Title: Small polar metabolites in cecal contents of chow-fed 129S6/SvEvTac mice

This page covers cecal contents taken from 129S6/SvEvTac mice fed standard chow and fasted for 2 hours before collection. Extracts were analysed by hydrophilic-interaction LC-MS in positive ion mode, which suits amino acids, amines and short acylcarnitines. The cecum holds a dense bacterial community, so its contents reflect both host and microbial metabolism as well as the diet.

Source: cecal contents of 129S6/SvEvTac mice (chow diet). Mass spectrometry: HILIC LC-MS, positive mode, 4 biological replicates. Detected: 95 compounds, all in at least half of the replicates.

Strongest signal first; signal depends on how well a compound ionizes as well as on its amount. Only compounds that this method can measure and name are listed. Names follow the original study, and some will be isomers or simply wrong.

Choline
3-Dehydroxycarnitine
Proline
Leucine
Isoleucine
Valine
Phenylalanine
Arginine
Glutamic acid
Histamine
Lysine
Taurine
Methionine
Betaine
Glutamine
Citrulline
Alanine
Creatinine
Spermidine
Dimethylarginine
Creatine
Carnitine
Tyrosine
Tryptophan
Histidine
Threonine
Thiamine
Asparagine
Cytosine
SDMA
Aspartic acid
Serine
Pipecolic acid
beta-Alanine
cis-3-Hydroxyproline
NMMA
Adenosine
Sarcosine
Trimethylamine N-oxide
Acetylcholine
Putrescine
Glycine
1-Methylhistamine
CAR 2:0
Urocanic acid
Methionine sulfoxide
Phosphocholine
Deoxycytidine
Nicotinamide
Ornithine
N-Acetylhistamine
Anthranilic acid
Glycerophosphocholine
Xanthosine
5'-Methylthioadenosine
GABA
Serotonin
CAR 18:1
Kynurenic acid
CAR 18:0
Aminoisobutyric acid
CAR 18:1;O
CAR 4:0
Methyl-hydroxyisobutyric acid
CAR 16:0
1-Methylnicotinamide
Thymidine
Guanine
CAR 18:2
5-Aminolevulinic acid
Deoxyadenosine
Ureidopropionic acid
Dimethylglycine
5-Hydroxytryptophan
CAR 14:0
CAR 4:0;O
N6,N6,N6-Trimethyllysine
CAR 16:0;O
CAR 14:1
S-Adenosylmethionine
3-Hydroxyanthranilic acid
Anserine
CAR 5:0
CAR 20:0
CAR DC3:0
CAR 5:0;DC
CAR 20:4
CAR 3:0
Imidazoleacetic acid
CAR 6:0
Histidinol
CAR DC 3:0;Me
CAR 10:0
CAR 8:0
Homocysteine

Choline and gamma-butyrobetaine (3-dehydroxycarnitine) lead the list, with proline and the branched-chain amino acids close behind. Histamine ranks among the more intense signals, which fits production of biogenic amines by gut bacteria. 